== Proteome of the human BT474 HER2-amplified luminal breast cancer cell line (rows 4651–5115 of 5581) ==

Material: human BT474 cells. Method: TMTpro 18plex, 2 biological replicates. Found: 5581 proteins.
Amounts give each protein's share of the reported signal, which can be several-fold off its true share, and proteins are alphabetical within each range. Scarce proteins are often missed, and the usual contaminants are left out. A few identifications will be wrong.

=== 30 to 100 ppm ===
- ACSS3
- AGAP3
- ALG2
- ANAPC16
- APPBP2
- APTX
- ARHGAP27
- ARHGEF5
- ARL6IP4
- ATP6V1B1
- ATP6V1G1
- BLM
- BOLA1
- BRAF
- BRIP1
- C11orf52
- CA12
- CAMK2B
- CAMKK2
- CARD14
- CCDC174
- CCDC59
- CCDC97
- CDCA2
- CDCA8
- CERS6
- CHAF1A
- CLCA2
- CLCN7
- CLK1
- CLNS1A
- CNKSR1
- CNOT6
- COL6A1
- COPS7A
- CPNE8
- CRELD1
- CXADR
- DCAF11
- DENND6A
- DHRS11
- DPH5
- DTNBP1
- DVL2
- ELF3
- EMC3
- EMC8
- EPHB2
- EPHX2
- EPHX4
- EPN1
- ERLIN1
- FAM20C
- FHL2
- FMR1
- GABPA
- GDAP2
- GLTP
- GNA12
- GNB2
- GNPDA2
- GRB10
- GRHL1
- GTF2A1
- H6PD
- HDGFL3
- HIF1AN
- HIKESHI
- HMGN3
- IMPACT
- INTS15
- ISG15
- JAK1
- KAT2A
- KCTD3
- KDM6A
- KIAA0930
- KMT2D
- KNSTRN
- LAMB2
- LIN9
- LPCAT2
- MALT1
- MAP3K2
- MBNL2
- MDP1
- MKLN1
- MPV17L2
- MRPL35
- MRPL42
- MRPL55
- MRPS18A
- MRPS30
- MTFMT
- NAA38
- NAV2
- NCOA6
- NCOA7
- NDUFAF6
- NDUFB4
- NDUFS6
- NFX1
- NHP2
- NHSL1
- NIPA2
- NIT1
- NOP53
- NSUN6
- NT5C3B
- NXN
- OGFOD3
- OSBPL1A
- OTUD4
- PARL
- PCBD1
- PCED1B
- PDK1
- PFKFB4
- PHACTR4
- PHF10
- PKIA
- PLEKHA5
- PLEKHH3
- PLGRKT
- PNPLA6
- POFUT2
- POMK
- PPM1F
- PPP2CA
- PRCP
- PTPRA
- RAD51B
- RALB
- RAP2C
- RBSN
- RIN1
- RNF121
- RNF123
- SAR1B
- SCRN2
- SDC1
- SEMA7A
- SLC25A30
- SLC26A2
- SLC35A2
- SLC39A1
- SLC7A5
- SMAD5
- SMURF2
- SNAP23
- SNCA
- SOWAHC
- SPG11
- SPIN1
- ST3GAL4
- STAMBPL1
- STAT2
- STEAP4
- STK26
- TDRD7
- TGFBRAP1
- TIMM10
- TMED5
- TP53BP2
- TSEN54
- TSR3
- TTC38
- TUT4
- UBE2C
- UBE2R2
- UBE2V2
- UNC93B1
- UQCRH
- URI1
- VPS35L
- XDH
- YIPF4
- ZC3H12A
- ZDHHC21
- ZDHHC3
- ZFYVE1
- ZFYVE19
- ZNF148

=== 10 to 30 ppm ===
- ABCB8
- ABCD1
- ABCD4
- ABHD14B
- ACBD6
- ACSL5
- ADCY3
- ADO
- AHR
- ALG13
- ALS2
- ANKRD13A
- ANKRD2
- ANKRD27
- ANO6
- AP3M2
- AP4B1
- AP4M1
- ARAP3
- ARHGAP21
- ARL8B
- ASAP3
- ASPM
- ATAD2B
- ATOX1
- B2M
- BIN3
- BIRC5
- BMP2K
- C1GALT1
- C9orf72
- CAV2
- CCDC88A
- CCN1
- CCNY
- CD46
- CD74
- CD81
- CDC42EP1
- CDH2
- CDK11B
- CELSR1
- CENPU
- CGREF1
- CHLSN
- CISD1
- CLGN
- CLOCK
- CMIP
- CNOT11
- COA7
- COL7A1
- COMMD10
- COMMD6
- COX6B1
- CPNE2
- CRTAP
- CUTC
- CYB561A3
- CYFIP2
- CYRIA
- DAB2IP
- DCAF8
- DCTN5
- DGKZ
- DNMT3B
- DNPH1
- DPAGT1
- DPYD
- DR1
- DSC2
- DUS3L
- E2F4
- EDRF1
- EIF1B
- EIF4EBP1
- ELP4
- EMC4
- EPHB3
- ERH
- EXOG
- EXOSC4
- EXT2
- EZH2
- FAM234A
- FAM3A
- FAM8A1
- FASTKD3
- FBXO38
- FER
- FHIP2B
- FMNL2
- FRMD8
- FSAF1
- FXN
- GALNT6
- GBP1
- GCLM
- GCSH
- GLCCI1
- GLCE
- GLYATL2
- GOLGA7
- GPAT3
- GPATCH2
- GRPEL2
- GTPBP6
- HMGN5
- HPS5
- HYPK
- IBTK
- ICAM1
- IMP4
- IQSEC2
- ISY1
- ISYNA1
- ITGB6
- ITSN1
- JMJD1C
- KANK1
- KAT7
- KDM5A
- KIF14
- KIF15
- KIFC1
- KLHL13
- LCLAT1
- LPIN2
- LPXN
- LRCH1
- LRCH3
- LSM7
- LZTFL1
- MAP3K5
- MAPKAPK3
- MBOAT2
- MED10
- METTL2B
- METTL4
- MFAP1
- MFSD6
- MIS18A
- MOCS2
- MORF4L2
- MPDZ
- MRFAP1
- MRPL10
- MRPL21
- MRPS12
- MSL2
- MSRB2
- MTCL1
- MYD88
- NDE1
- NDUFB6
- NDUFB9
- NEDD4
- NF2
- NFKBIE
- NMNAT1
- NPTN
- NR2C1
- NRF1
- NT5C
- NT5DC3
- NT5E
- NUDT3
- NUF2
- NUP42
- OSBPL3
- PALS2
- PAPOLG
- PAXIP1
- PDE8A
- PGGT1B
- PGS1
- PIK3R2
- PIN4
- PIP4P1
- PLCD3
- PLEKHA1
- POLE3
- POLR2J
- POMGNT1
- POMGNT2
- PRKAG2
- PRPF40B
- PRXL2B
- PTGES
- PTGFRN
- PTK2B
- PTPN3
- PTPRU
- PWWP2A
- RAB29
- RAB2B
- RAB34
- RAB43
- RANBP10
- RBFA
- REEP4
- RFXANK
- RHOG
- RILPL1
- RP9
- RPL29
- RPS27
- RRAS2
- RSBN1L
- RTKN
- RTN2
- S100A10
- SCAF4
- SEC62
- SEPTIN6
- SETD7
- SFXN3
- SIRT6
- SLBP
- SLC30A9
- SLC35F6
- SMAP1
- SMARCAL1
- SMG7
- SNAP47
- SNAPIN
- SNX18
- SPRTN
- STK4
- STXBP2
- STYX
- SULT1A4
- SYNE3
- SYNGR2
- TACSTD2
- TAF3
- TAF4
- TARBP2
- TBC1D30
- TBCC
- TDP2
- TENT2
- TENT4A
- TGFB1I1
- THEM4
- TIMP2
- TLCD4
- TMEM168
- TMEM65
- TNRC6A
- TRAM2
- TRAPPC2L
- TRIM11
- TRIP10
- TRMT10A
- TTC17
- TTC39B
- TUBAL3
- TUBB4B
- TXNRD2
- UBAP1
- UBIAD1
- UBXN6
- UQCC6
- USP25
- VPS4A
- WBP2
- WDCP
- WDR45
- WDR54
- YBX2
- ZBTB7B
- ZFP36L2
- ZFYVE16
- ZFYVE26
- ZHX1
- ZNF280D
- ZNF318
- ZNF507
- ZNF618
- ZNHIT2
- ZNHIT3